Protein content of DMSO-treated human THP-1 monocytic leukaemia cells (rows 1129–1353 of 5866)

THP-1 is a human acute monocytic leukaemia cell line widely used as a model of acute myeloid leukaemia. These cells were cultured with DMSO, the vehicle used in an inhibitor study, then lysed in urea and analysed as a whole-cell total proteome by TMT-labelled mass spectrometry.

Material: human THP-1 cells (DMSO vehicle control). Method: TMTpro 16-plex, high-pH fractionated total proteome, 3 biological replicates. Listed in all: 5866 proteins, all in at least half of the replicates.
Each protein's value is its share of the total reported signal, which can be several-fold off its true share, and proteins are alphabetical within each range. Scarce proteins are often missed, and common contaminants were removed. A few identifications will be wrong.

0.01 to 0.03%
* ACAP2 Arf-GAP with coiled-coil, ANK repeat and PH domain-containing protein 2
* ADSL Adenylosuccinate lyase
* AGL Glycogen debranching enzyme
* ALCAM CD166 antigen
* AP2M1 AP-2 complex subunit mu
* ARHGAP1 Rho GTPase-activating protein 1
* ARPC4 Actin-related protein 2/3 complex subunit 4
* ATP1B3 Sodium/potassium-transporting ATPase subunit beta-3
* ATP5PO ATP synthase peripheral stalk subunit OSCP, mitochondrial
* ATP6V1E1 V-type proton ATPase subunit E 1
* BCCIP BRCA2 and CDKN1A-interacting protein
* BOD1L1 Biorientation of chromosomes in cell division protein 1-like 1
* BRIX1 Ribosome biogenesis protein BRX1 homolog
* BTF3L4 Transcription factor BTF3 homolog 4
* BUB3 Mitotic checkpoint protein BUB3
* BYSL Bystin
* CAB39 Calcium-binding protein 39
* CAPG Macrophage-capping protein
* CARD9 Caspase recruitment domain-containing protein 9
* CCDC88B Coiled-coil domain-containing protein 88B
* CDC20 Cell division cycle protein 20 homolog
* CDCA2 Cell division cycle-associated protein 2
* CDK11B Cyclin-dependent kinase 11B
* CDK2 Cyclin-dependent kinase 2
* CDK6 Cyclin-dependent kinase 6
* CHMP4B Charged multivesicular body protein 4b
* CHORDC1 Cysteine and histidine-rich domain-containing protein 1
* CLPB Mitochondrial disaggregase
* CLPX ATP-dependent clpX-like chaperone, mitochondrial
* CNPY3 Protein canopy homolog 3
* COASY Bifunctional coenzyme A synthase
* COPE Coatomer subunit epsilon
* COPS4 COP9 signalosome complex subunit 4
* CPM Carboxypeptidase M
* CPSF1 Cleavage and polyadenylation specificity factor subunit 1
* CPSF7 Cleavage and polyadenylation specificity factor subunit 7
* CTNNA1 Catenin alpha-1
* CTNNBL1 Beta-catenin-like protein 1
* CWF19L1 CWF19-like protein 1
* DCK Deoxycytidine kinase
* DCTN2 Dynactin subunit 2
* DDX27 Probable ATP-dependent RNA helicase DDX27
* DDX50 ATP-dependent RNA helicase DDX50
* DDX60L Probable ATP-dependent RNA helicase DDX60-like
* DEK Protein DEK
* DHX36 ATP-dependent DNA/RNA helicase DHX36
* DHX38 Pre-mRNA-splicing factor ATP-dependent RNA helicase PRP16
* DHX8 ATP-dependent RNA helicase DHX8
* DLGAP5 Disks large-associated protein 5
* DNAJC1 DnaJ homolog subfamily C member 1
* DYNC1I2 Cytoplasmic dynein 1 intermediate chain 2
* EIF2AK2 Interferon-induced, double-stranded RNA-activated protein kinase
* EIF2B3 Translation initiation factor eIF2B subunit gamma
* EIF2B5 Translation initiation factor eIF2B subunit epsilon
* EIF3J Eukaryotic translation initiation factor 3 subunit J
* EIF4E Eukaryotic translation initiation factor 4E
* ELMO2 Engulfment and cell motility protein 2
* ERH Enhancer of rudimentary homolog
* ERLIN1 Erlin-1
* ESD S-formylglutathione hydrolase
* EWSR1 RNA-binding protein EWS
* FABP5 Fatty acid-binding protein 5
* FANCD2 Fanconi anemia group D2 protein
* FDFT1 Squalene synthase
* FHOD1 FH1/FH2 domain-containing protein 1
* FKBP15 FK506-binding protein 15
* FLOT2 Flotillin-2
* FRY Protein furry homolog
* FUBP3 Far upstream element-binding protein 3
* G3BP1 Ras GTPase-activating protein-binding protein 1
* G6PD Glucose-6-phosphate 1-dehydrogenase
* GAK Cyclin-G-associated kinase
* GBE1 1,4-alpha-glucan-branching enzyme
* GEMIN4 Gem-associated protein 4
* GIGYF2 GRB10-interacting GYF protein 2
* GLYR1 Cytokine-like nuclear factor N-PAC
* GPS1 COP9 signalosome complex subunit 1
* GRHPR Glyoxylate reductase/hydroxypyruvate reductase
* GSTK1 Glutathione S-transferase kappa 1
* GTF3C1 General transcription factor 3C polypeptide 1
* H2AZ2 Histone H2A.V
* HK2 Hexokinase-2
* HM13 Signal peptide peptidase
* HMGCS1 Hydroxymethylglutaryl-CoA synthase, cytoplasmic
* HSD17B12 Very-long-chain 3-oxoacyl-CoA reductase
* IK Protein Red
* IKBKB Inhibitor of nuclear factor kappa-B kinase subunit beta
* IMPA1 Inositol monophosphatase 1
* INF2 Inverted formin-2
* IST1 IST1 homolog
* ITGA4 Integrin alpha-4
* ITPA Inosine triphosphate pyrophosphatase
* KDM3B Lysine-specific demethylase 3B
* KDM4A Lysine-specific demethylase 4A
* LMAN2 Vesicular integral-membrane protein VIP36
* LRRC47 Leucine-rich repeat-containing protein 47
* LTV1 Protein LTV1 homolog
* MAPK14 Mitogen-activated protein kinase 14
* MAPKAPK2 MAP kinase-activated protein kinase 2
* MARS1 Methionine--tRNA ligase, cytoplasmic
* MAT2B Methionine adenosyltransferase 2 subunit beta
* MCCC2 Methylcrotonoyl-CoA carboxylase beta chain, mitochondrial
* MED23 Mediator of RNA polymerase II transcription subunit 23
* MLEC Malectin
* MMS19 MMS19 nucleotide excision repair protein homolog
* MMUT Methylmalonyl-CoA mutase, mitochondrial
* MRPL1 Large ribosomal subunit protein uL1m
* MRPL19 Large ribosomal subunit protein bL19m
* MRPL39 Large ribosomal subunit protein mL39
* MRTO4 mRNA turnover protein 4 homolog
* MYO1C Unconventional myosin-Ic
* MYOF Myoferlin
* NDUFA4 Cytochrome c oxidase subunit NDUFA4
* NEDD8 Ubiquitin-like protein NEDD8
* NEMF Ribosome quality control complex subunit NEMF
* NIBAN1 Protein Niban 1
* NOL6 Nucleolar protein 6
* NPLOC4 Nuclear protein localization protein 4 homolog
* NUDT21 Cleavage and polyadenylation specificity factor subunit 5
* NVL Nuclear valosin-containing protein-like
* P3H1 Prolyl 3-hydroxylase 1
* PAFAH1B1 Platelet-activating factor acetylhydrolase IB subunit beta
* PFDN1 Prefoldin subunit 1
* PFDN5 Prefoldin subunit 5
* PHIP PH-interacting protein
* PIK3R4 Phosphoinositide 3-kinase regulatory subunit 4
* PLXNB2 Plexin-B2
* POLD3 DNA polymerase delta subunit 3
* POLR1B DNA-directed RNA polymerase I subunit RPA2
* POR NADPH--cytochrome P450 reductase
* PPIL4 Peptidyl-prolyl cis-trans isomerase-like 4
* PPME1 Protein phosphatase methylesterase 1
* PPP1R7 Protein phosphatase 1 regulatory subunit 7
* PPP2R1B Serine/threonine-protein phosphatase 2A 65 kDa regulatory subunit A beta isoform
* PPP3CA Protein phosphatase 3 catalytic subunit alpha
* PPP5C Serine/threonine-protein phosphatase 5
* PPP6R1 Serine/threonine-protein phosphatase 6 regulatory subunit 1
* PRKAR2A cAMP-dependent protein kinase type II-alpha regulatory subunit
* PRPF31 U4/U6 small nuclear ribonucleoprotein Prp31
* PSMA2 Proteasome subunit alpha type-2
* PSMA4 Proteasome subunit alpha type-4
* PSMA7 Proteasome subunit alpha type-7
* PSMB7 Proteasome subunit beta type-7
* PSMD14 26S proteasome non-ATPase regulatory subunit 14
* PSMD4 26S proteasome non-ATPase regulatory subunit 4
* PTPA Serine/threonine-protein phosphatase 2A activator
* PTPN11 Tyrosine-protein phosphatase non-receptor type 11
* PTPRF Receptor-type tyrosine-protein phosphatase F
* PUM1 Pumilio homolog 1
* RAB5C Ras-related protein Rab-5C
* RABGAP1L Rab GTPase-activating protein 1-like
* RABGGTA Geranylgeranyl transferase type-2 subunit alpha
* RAE1 mRNA export factor RAE1
* RALY RNA-binding protein Raly
* RBM12 RNA-binding protein 12
* RBM15 RNA-binding protein 15
* RCOR1 REST corepressor 1
* RHEB GTP-binding protein Rheb
* RNASET2 Ribonuclease T2
* RNF213 E3 ubiquitin-protein ligase RNF213
* RPA2 Replication protein A 32 kDa subunit
* RPL11 Large ribosomal subunit protein uL5
* RPL13A Large ribosomal subunit protein uL13
* RPL15 Large ribosomal subunit protein eL15
* RPS20 Small ribosomal subunit protein uS10
* RPS6KA3 Ribosomal protein S6 kinase alpha-3
* RSU1 Ras suppressor protein 1
* SACM1L Phosphatidylinositol-3-phosphatase SAC1
* SAFB2 Scaffold attachment factor B2
* SBDS Ribosome maturation protein SBDS
* SBNO1 Protein strawberry notch homolog 1
* SCAF4 SR-related and CTD-associated factor 4
* SEC22B Vesicle-trafficking protein SEC22b
* SEC23B Protein transport protein Sec23B
* SEPTIN2 Septin-2
* SETD3 Actin-histidine N-methyltransferase
* SH3BGRL Adapter SH3BGRL
* SHCBP1 SHC SH2 domain-binding protein 1
* SHTN1 Shootin-1
* SLC16A3 Monocarboxylate transporter 4
* SLFN11 Schlafen family member 11
* SLIRP SRA stem-loop-interacting RNA-binding protein, mitochondrial
* SRP9 Signal recognition particle 9 kDa protein
* SRPK1 SRSF protein kinase 1
* STAM2 Signal transducing adapter molecule 2
* STAT6 Signal transducer and activator of transcription 6
* STAU2 Double-stranded RNA-binding protein Staufen homolog 2
* STK4 Serine/threonine-protein kinase 4
* STXBP3 Syntaxin-binding protein 3
* SUCLG1 Succinate--CoA ligase [ADP/GDP-forming] subunit alpha, mitochondrial
* TASOR Protein TASOR
* TATDN1 Deoxyribonuclease TATDN1
* TBC1D15 TBC1 domain family member 15
* TBL1XR1 F-box-like/WD repeat-containing protein TBL1XR1
* TFAM Transcription factor A, mitochondrial
* TMED2 Transmembrane emp24 domain-containing protein 2
* TNPO3 Transportin-3
* TOMM34 Mitochondrial import receptor subunit TOM34
* TPM4 Tropomyosin alpha-4 chain
* TRIM21 E3 ubiquitin-protein ligase TRIM21
* TRMT10C tRNA methyltransferase 10 homolog C
* TTLL12 Tubulin--tyrosine ligase-like protein 12
* TUBGCP2 Gamma-tubulin complex component 2
* TWF2 Twinfilin-2
* TXNDC12 Thioredoxin domain-containing protein 12
* UBA3 NEDD8-activating enzyme E1 catalytic subunit
* UBE2O (E3-independent) E2 ubiquitin-conjugating enzyme
* UBE3A Ubiquitin-protein ligase E3A
* UHRF1 E3 ubiquitin-protein ligase UHRF1
* UMPS Uridine 5'-monophosphate synthase
* URB2 Unhealthy ribosome biogenesis protein 2 homolog
* USP9X Ubiquitin carboxyl-terminal hydrolase 9X
* VAV1 Proto-oncogene vav
* VLDLR Very low-density lipoprotein receptor
* VPS29 Vacuolar protein sorting-associated protein 29
* WARS1 Tryptophan--tRNA ligase, cytoplasmic
* WASHC4 WASH complex subunit 4
* WBP11 WW domain-binding protein 11
* WDR33 pre-mRNA 3' end processing protein WDR33
* WDR75 WD repeat-containing protein 75
* XAB2 Pre-mRNA-splicing factor SYF1
* XRCC4 DNA repair protein XRCC4
* YTHDF3 YTH domain-containing family protein 3
* ZMYM3 Zinc finger MYM-type protein 3
* ZNG1A Zinc-regulated GTPase metalloprotein activator 1A